== Actin-binding protein anillin (I79_016957) in Cricetulus griseus ==

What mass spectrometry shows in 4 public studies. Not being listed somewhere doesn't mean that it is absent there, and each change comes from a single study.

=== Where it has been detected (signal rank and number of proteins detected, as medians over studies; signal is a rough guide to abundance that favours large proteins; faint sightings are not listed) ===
- CHO-K1GS cells [no. 570 of 4700 (1 study)]
- CHO-K1 cells [no. 610 of 4400 (3 studies, 290 to 1200)]

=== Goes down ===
- non-antibody-producing CHO-K1GS cells grown in shake-flask culture | stationary phase (168 h) vs exponential growth phase (96 h) | 2.5× (n=4)

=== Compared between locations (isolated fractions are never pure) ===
- Cricetulus griseus CHO-K1 cells | small extracellular vesicles vs soluble host cell protein, late death phase | quantified only in HCP late death (n=2)